## Drosophila melanogaster Lamtor1 (Ragulator complex protein LAMTOR1) [Q9VW73]

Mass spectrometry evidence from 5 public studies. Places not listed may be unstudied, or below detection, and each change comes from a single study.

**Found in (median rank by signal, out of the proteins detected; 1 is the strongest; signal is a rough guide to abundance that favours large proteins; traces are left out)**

• prepupa | #3000 of 6900 (1 study)
• head | #2300 of 3800 (1 study)
• larva | #2900 of 5000 (1 study)
• testis | #3600 of 5700 (1 study)

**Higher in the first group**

• P. entomophila infection (6 h) vs uninfected — dissected guts of adult male Drosophila melanogaster — 1.7× (n=5)
• P. entomophila infection (16 h) vs uninfected — dissected guts of adult male Drosophila melanogaster — 1.7× (n=5)
• P. entomophila infection (16 h) vs uninfected — dissected guts of adult female Drosophila melanogaster — 1.9× (n=5)

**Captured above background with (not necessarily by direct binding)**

• active TurboID-Rab2 Q65L vs inactive TurboID-Rab2 S20N — streptavidin pull-downs of biotinylated proteins from flies with pan-neuronal expression of TurboID-Rab2 — quantified only in Rab2 Q65L active (n=4)